**LOC100791865 – Dipeptidylpeptidase IV N-terminal domain-containing protein in Glycine max**

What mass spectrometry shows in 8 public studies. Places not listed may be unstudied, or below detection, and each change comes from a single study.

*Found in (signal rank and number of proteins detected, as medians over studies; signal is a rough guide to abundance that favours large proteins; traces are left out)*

- leaf | no. 350 of 1800 (4 studies, 280 to 680)
- alternative protein food | no. 560 of 4300 (1 study)
- seed | no. 540 of 3500 (1 study)
- leaf (Glycine max with Tetranychus urticae) | no. 360 of 840 (1 study)
- root | no. 1200 of 5500 (1 study)
- tempeh (microbial community with Glycine max) | no. 540 of 1100 (1 study)
- tofu | no. 660 of 1300 (1 study)

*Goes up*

- first trifoliate leaves of soybean (Williams 82) seedlings grown hydroponically; low phosphate vs high phosphate: 3.4x (n=3)